== Helicobacter pylori ftsZ (Cell division protein FtsZ) [Q9ZKM2] ==

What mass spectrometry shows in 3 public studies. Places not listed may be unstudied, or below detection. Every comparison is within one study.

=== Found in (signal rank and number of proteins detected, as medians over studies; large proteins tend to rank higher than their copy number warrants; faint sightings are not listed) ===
  cultured cells  #200 of 1100 (3 studies, 150 to 410)

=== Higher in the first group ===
  trypsin shaving vs no trypsin, 10 min, unfixed cells [shaving supernatant of live Helicobacter pylori strain J99 cells]: 2.8× (n=4)
  trypsin shaving vs no trypsin, 20 min, unfixed cells [shaving supernatant of live Helicobacter pylori strain J99 cells]: 2.2× (n=4)
  trypsin shaving vs no trypsin, 30 min, unfixed cells [shaving supernatant of live Helicobacter pylori strain J99 cells]: 2.4× (n=4)
  trypsin shaving vs no trypsin, 10 min, PFA-fixed cells [shaving supernatant of live Helicobacter pylori strain J99 cells]: 1.6× (n=4)
  trypsin shaving vs no trypsin, 30 min, PFA-fixed cells [shaving supernatant of live Helicobacter pylori strain J99 cells]: 1.6× (n=4)